Title: NUP133 – Nucleoporin 133 in Bos taurus [F1MM55]

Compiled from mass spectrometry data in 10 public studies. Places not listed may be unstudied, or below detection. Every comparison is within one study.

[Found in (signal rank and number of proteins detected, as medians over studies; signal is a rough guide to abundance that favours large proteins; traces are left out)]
embryo  no. 760 of 1700 (1 study)
MDBK cells (Bos taurus with Caprine alphaherpesvirus 1)  no. 1200 of 3100 (1 study)
MDBK cells  no. 1200 of 3100 (1 study)
4-6 cell embryo  no. 890 of 1600 (1 study)
8-12 cell embryo  no. 910 of 1600 (1 study)
blastocyst  no. 1100 of 2200 (2 studies, 730 to 1500)
anterior pituitary  no. 1900 of 3800 (1 study)
arcuate nucleus  no. 2100 of 4300 (1 study)
granulosa cells  no. 2100 of 4100 (1 study)
myoblasts  no. 2400 of 4800 (1 study)
kidney  no. 2900 of 5200 (1 study)
testis  no. 3100 of 4400 (1 study)